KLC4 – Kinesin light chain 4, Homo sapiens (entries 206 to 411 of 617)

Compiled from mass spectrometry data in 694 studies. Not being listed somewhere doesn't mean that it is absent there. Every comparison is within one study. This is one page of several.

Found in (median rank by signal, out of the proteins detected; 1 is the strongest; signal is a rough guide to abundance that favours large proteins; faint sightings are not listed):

epithelium overlying fibroblastic foci; rank 1800 of 2500 (1 study)
SW620 cells; rank 2900 of 6800 (3 studies, 2000 to 3000)
prostate tumor orthograft (Homo sapiens with Mus musculus); rank 1900 of 3000 (1 study)
H460 cells; rank 2800 of 6500 (1 study)
T47D cells; rank 2700 of 5900 (3 studies, 1400 to 3800)
MDA-MB-231 cells; rank 2800 of 6400 (13 studies, middle half 1700 to 3600)
Huh7 cells (Homo sapiens with SARS coronavirus); rank 2800 of 6500 (1 study)
colorectal cancer organoids; rank 2800 of 6300 (2 studies)
induced hepatocytes; rank 2700 of 5900 (1 study)
Jurkat cells; rank 2900 of 6800 (11 studies, middle half 2100 to 3500)
MOLT-4 cells; rank 2600 of 5600 (2 studies, 2400 to 2900)
ventricular zone; rank 1800 of 2600 (1 study)
bronchoalveolar lavage fluid; rank 2400 of 4600 (1 study)
prostate cancer organoids; rank 3000 of 7100 (1 study)
LX-2 cells; rank 3000 of 7300 (2 studies, 2200 to 3900)
OCI-AML3 cells; rank 1900 of 2900 (1 study)
Ewing sarcoma xenograft tumors (Homo sapiens with Mus musculus); rank 2700 of 5600 (1 study)
A549 cells (Homo sapiens with Influenza A virus); rank 3400 of 8800 (2 studies, 1400 to 5300)
brain; rank 2600 of 5100 (3 studies, 2600 to 3000)
Huh7 cells (Homo sapiens with MERS coronavirus); rank 3000 of 6900 (1 study)
umbilical vein endothelial cells; rank 2600 of 5400 (3 studies, 1100 to 3600)
white matter; rank 2600 of 5200 (2 studies, 2200 to 3100)
keratinocytes; rank 2200 of 3800 (1 study)
UPMM3 cells; rank 2100 of 3200 (1 study)
differentiated neural progenitor cells; rank 2800 of 5900 (1 study)
embryonic stem cells; rank 3300 of 8100 (4 studies, 2100 to 4300)
spleen; rank 2100 of 3200 (1 study)
subcutaneous adipose tissue; rank 2500 of 4800 (2 studies, 2500 to 2600)
AC16 cells; rank 3000 of 6500 (2 studies, 2000 to 3900)
GAMG cells; rank 3100 of 7000 (2 studies, 3000 to 3100)
left atrium; rank 2700 of 5300 (1 study)
HEK293A cells; rank 2400 of 4400 (1 study)
SK-N-BE(2) cells; rank 3000 of 6600 (2 studies, 2900 to 3100)
A549 cells; rank 3200 of 7300 (17 studies, middle half 2400 to 3800)
K562 cells; rank 3100 of 7000 (17 studies, middle half 2200 to 3400)
primary hepatocytes; rank 2700 of 5400 (2 studies, 2400 to 3100)
cardiac organoids; rank 2700 of 5200 (2 studies, 2500 to 2800)
A431 cells; rank 3300 of 8000 (2 studies, 3200 to 3400)
iPSC-derived cardiomyocytes; rank 3000 of 6400 (4 studies, 1900 to 3600)
germinal vesicle oocytes; rank 2900 of 6000 (1 study)
liver; rank 2600 of 4700 (19 studies, middle half 2000 to 2900)
UPMD2 cells; rank 2100 of 3200 (1 study)
SEM cells; rank 3400 of 8100 (1 study)
LM3 cells; rank 2700 of 5300 (1 study)
SW1463 cells; rank 3500 of 8600 (1 study)
QBI-293 cells; rank 3200 of 7000 (1 study)
hippocampus; rank 2800 of 5300 (1 study)
pancreatic cancer cell lines; rank 2200 of 3500 (1 study)
induced pluripotent stem cells; rank 3400 of 7800 (11 studies, middle half 2000 to 3900)
A549-ACE2 cells (Homo sapiens with Severe acute respiratory syndrome coronavirus 2); rank 2900 of 5700 (2 studies, 2300 to 3400)
Huh7 cells (Homo sapiens with Severe acute respiratory syndrome coronavirus 2); rank 2900 of 5900 (2 studies, 2500 to 3400)
BT-20 cells; rank 3400 of 8100 (1 study)
PC-3 cells; rank 3300 of 7500 (5 studies, 1800 to 3900)
myotubes; rank 2700 of 4800 (1 study)
dermal fibroblasts; rank 2900 of 5700 (5 studies, 1200 to 3900)
pheochromocytoma cells; rank 2300 of 3600 (1 study)
hepatic progenitor cells; rank 2200 of 3400 (1 study)
aortic smooth muscle cells; rank 2800 of 5300 (1 study)
hepatocytes; rank 2500 of 4300 (6 studies, 2100 to 2800)
NBL-S cells; rank 2400 of 3900 (1 study)
SNU-423 cells; rank 3100 of 6600 (1 study)
SW480 cells; rank 3400 of 7900 (5 studies, 2400 to 5100)
H9 embryonic stem cells; rank 2600 of 4600 (1 study)
ERα-CALUX cells; rank 2700 of 4700 (1 study)
U251 cells; rank 3200 of 6600 (2 studies, 3100 to 3200)
lung; rank 3000 of 5800 (5 studies, 1800 to 4000)
SK-MEL-28 cells; rank 4100 of 11000 (1 study)
colon cancer cells; rank 3100 of 6100 (1 study)
CaOV3 cells; rank 2800 of 5000 (1 study)
AML cells; rank 3000 of 5700 (2 studies, 2800 to 3100)
heart left ventricle; rank 3300 of 6800 (2 studies, 2700 to 3800)
mammary xenograft tumor (Homo sapiens with Mus musculus); rank 3600 of 8100 (1 study)
HEL cells; rank 2900 of 5500 (1 study)
articular chondrocytes; rank 3400 of 7200 (1 study)
NLF cells; rank 2400 of 3600 (1 study)
SK-OV-3 cells; rank 2800 of 4800 (3 studies, 2100 to 3300)
entorhinal cortex; rank 2800 of 4800 (1 study)
femoral artery; rank 2400 of 3600 (1 study)
HLE-B3 cells; rank 2700 of 4600 (1 study)
MDA-MB-415 cells; rank 2500 of 4000 (1 study)
MCF7 and T47D cells; rank 3500 of 7400 (1 study)
cancer cell lines; rank 3300 of 6900 (2 studies, 2900 to 3800)
leukemic stem/progenitor cells; rank 3600 of 7800 (1 study)
breast; rank 3300 of 6600 (2 studies, 2900 to 3700)
granulosa cells; rank 3100 of 5700 (1 study)
vertebra bone marrow; rank 3000 of 5400 (1 study)
perirhinal cortex; rank 2900 of 4900 (1 study)
OCI-Ly1 cells; rank 3600 of 7900 (1 study)
A549-hACE2 cells; rank 3400 of 6700 (1 study)
valve interstitial cells; rank 3600 of 7600 (1 study)
LM2 cells; rank 3500 of 7400 (1 study)
LS174T cells; rank 3200 of 6000 (1 study)
Ewing sarcoma cells; rank 3500 of 7300 (1 study)
naive pluripotent stem cells; rank 2700 of 4300 (1 study)
pancreatic tumor; rank 3800 of 8200 (2 studies, 3000 to 4500)
substantia nigra; rank 2900 of 5000 (2 studies, 2500 to 3400)
stem cell-derived cardiomyocyte aggregates; rank 2600 of 4000 (1 study)
RC-K8 cells; rank 3700 of 7800 (1 study)
melanoma; rank 3600 of 7400 (2 studies, 3200 to 3900)
bile duct; rank 2800 of 4600 (1 study)
HL-60 cells; rank 2900 of 4800 (2 studies, 2200 to 3600)
skin; rank 3100 of 5400 (1 study)
Hep3B2.1-7 cells; rank 3400 of 6600 (1 study)
MEG-01 cells; rank 3600 of 7300 (2 studies, 2800 to 4500)
Huh7 xenograft tumor (Homo sapiens with Mus musculus); rank 2800 of 4400 (1 study)
temporal cortex; rank 2900 of 4800 (2 studies, 2900 to 3000)
ovarian carcinoma; rank 2800 of 4400 (1 study)
SCC13 cells; rank 2800 of 4400 (1 study)
prostate cancer cells; rank 4200 of 9600 (1 study)
neutrophils; rank 3000 of 5000 (1 study)
HEK293 Flp-In cells; rank 3900 of 8400 (1 study)
pluripotent stem cells; rank 3200 of 5600 (1 study)
A549-hACE2 cells (Homo sapiens with Severe acute respiratory syndrome coronavirus 2); rank 3500 of 6700 (1 study)
HUVEC; rank 3900 of 8500 (3 studies, 1900 to 4000)
hTERT RPE-1 cells; rank 3600 of 7100 (3 studies, 2300 to 4700)
iPSC-derived endothelial cells; rank 3500 of 6700 (1 study)
bone marrow mesenchymal stromal cells; rank 3300 of 5800 (1 study)
mobilized peripheral blood CD34+ cells; rank 3900 of 8300 (1 study)
THP-1 cells; rank 3100 of 5200 (8 studies, middle half 2400 to 3500)
blastocyst; rank 3300 of 5800 (1 study)
U937 cells; rank 3600 of 6800 (2 studies, 3400 to 3800)
neural stem cells; rank 4000 of 8400 (2 studies, 2700 to 5200)
SK-MEL-239 cells; rank 3000 of 4700 (1 study)
SK-N-BE(2) cells (Homo sapiens with Human alphaherpesvirus 3); rank 3300 of 5600 (1 study)
BeWo b30 cells; rank 2800 of 4000 (1 study)
interventricular septum; rank 3200 of 5400 (1 study)
1BR3-hTERT cells; rank 3800 of 7400 (1 study)
MRC-5 cells; rank 3400 of 5900 (1 study)
dermal microvascular endothelial cells; rank 3600 of 6700 (2 studies, 3000 to 4200)
iPSC-derived cardioids; rank 3000 of 4600 (1 study)
MRC-5 cells (Homo sapiens with Simian adenovirus Y25 with Severe acute respiratory syndrome coronavirus 2); rank 3400 of 5900 (1 study)
microglia; rank 3800 of 7200 (1 study)
HMC3 cells; rank 4000 of 8200 (1 study)
A375 cells; rank 3700 of 6800 (7 studies, 920 to 5200)
HK-2 cells (Homo sapiens with Severe acute respiratory syndrome coronavirus 2); rank 2900 of 4300 (1 study)
SKOV3-IP1 cells; rank 3600 of 6300 (1 study)
LP-1 cells; rank 4000 of 8100 (1 study)
LNCaP AI cells; rank 3700 of 6700 (1 study)
H4 cells; rank 3200 of 5100 (1 study)
osteosarcoma cells; rank 3800 of 7100 (1 study)
HAP1 cells; rank 3800 of 7100 (10 studies, middle half 3600 to 4200)
HT-1080 cells; rank 4200 of 8500 (2 studies, 3700 to 4600)
endothelial colony forming cells; rank 4100 of 8300 (1 study)
MFM223 and MDA-MB-231 cells; rank 3800 of 6900 (1 study)
osteoblasts; rank 3800 of 7100 (1 study)
blood outgrowth endothelial cells; rank 4200 of 8300 (1 study)
aortic endothelial cells; rank 4300 of 8600 (1 study)
myocardium; rank 3600 of 6000 (1 study)
LPS141 cells; rank 3800 of 6600 (1 study)
H1299 cells; rank 3900 of 7300 (3 studies, 2800 to 4000)
HFFF2 cells; rank 3800 of 6700 (1 study)
2-cell embryo; rank 3600 of 6100 (1 study)
CA1 region of hippocampus; rank 3400 of 5300 (1 study)
UT-7 cells; rank 3600 of 5900 (1 study)
U-87 MG cells; rank 4000 of 7400 (1 study)
JJN-3 cells; rank 4300 of 8400 (1 study)
cardiac endothelial cells; rank 4300 of 8400 (1 study)
synovial fibroblasts; rank 3600 of 6000 (1 study)
THP-1 macrophages; rank 3700 of 6300 (2 studies, 2900 to 4600)
U1 cells (Homo sapiens with Human immunodeficiency virus 1); rank 3800 of 6400 (1 study)
OV81.2 cells; rank 4000 of 7200 (1 study)
GSC456 glioblastoma stem cells; rank 3900 of 7000 (1 study)
SU.86.86 cells; rank 4200 of 7900 (1 study)
pelvis bone marrow; rank 3500 of 5500 (1 study)
iPSC-derived myoblasts; rank 3600 of 5700 (1 study)
NCI-H2030 cells; rank 3800 of 6200 (1 study)
liver endothelial cells; rank 4400 of 8400 (1 study)
pericytes (Homo sapiens with Severe acute respiratory syndrome coronavirus 2); rank 3900 of 6500 (1 study)
iPSC-derived astrocytes; rank 4000 of 6900 (3 studies, 2500 to 4200)
EGI-1 cells; rank 3700 of 5800 (1 study)
LNCaP cells; rank 3900 of 6500 (4 studies, 3200 to 4400)
pericytes (Homo sapiens with Human immunodeficiency virus 1 with Severe acute respiratory syndrome coronavirus 2); rank 3900 of 6500 (1 study)
RKO cells; rank 4100 of 7100 (4 studies, 3800 to 4700)
OCI-AML2 cells; rank 3500 of 5200 (2 studies, 2900 to 4200)
SUM159PT cells; rank 4100 of 7200 (1 study)
tonsil; rank 3400 of 5000 (1 study)
bronchial epithelial cells (Homo sapiens with Severe acute respiratory syndrome-related coronavirus); rank 3600 of 5400 (1 study)
NCI-H1975 cells; rank 4300 of 7900 (1 study)
OVCAR-8 cells; rank 3900 of 6300 (2 studies, 3600 to 4200)
cancer-associated fibroblasts; rank 4000 of 6700 (2 studies, 3800 to 4200)
KYSE-270 cells; rank 4500 of 8300 (1 study)
anterior lens capsule; rank 3700 of 5500 (1 study)
organotypic epidermis; rank 4100 of 6700 (1 study)
WM239A cells; rank 4200 of 7200 (1 study)
bronchial epithelial cells; rank 3700 of 5500 (1 study)
1321N1 cells; rank 5200 of 11000 (1 study)
thoracic aorta; rank 4100 of 6800 (1 study)
giant cell tumor of bone cells; rank 4200 of 7000 (1 study)
A375R cells; rank 3800 of 5600 (1 study)
GP2d cells; rank 3900 of 6200 (1 study)
gingival fibroblasts (Homo sapiens with Human alphaherpesvirus 1); rank 3600 of 5200 (1 study)
22Rv1 cells; rank 3800 of 5900 (4 studies, 3000 to 4700)
stem cell-derived cerebral organoids; rank 3800 of 5600 (1 study)
brain endothelial cells; rank 4700 of 8500 (1 study)
memory T cells; rank 3800 of 5500 (1 study)
iPSC-derived macrophages; rank 4300 of 7200 (2 studies, 3700 to 5000)
K029A cells; rank 4200 of 6600 (1 study)
NCI-H929 cells; rank 4700 of 8500 (1 study)
lung endothelial cells; rank 4700 of 8500 (1 study)
MM.1S cells; rank 4300 of 6900 (4 studies, 3500 to 4600)
skin tumor; rank 4200 of 6500 (1 study)
H441 cells; rank 4500 of 7700 (2 studies, 4300 to 4800)
kidney endothelial cells; rank 4800 of 8500 (1 study)
OECM-1 cells; rank 4200 of 6700 (1 study)
OPM-2 cells; rank 4700 of 8100 (1 study)
KG-1 cells; rank 4100 of 6000 (1 study)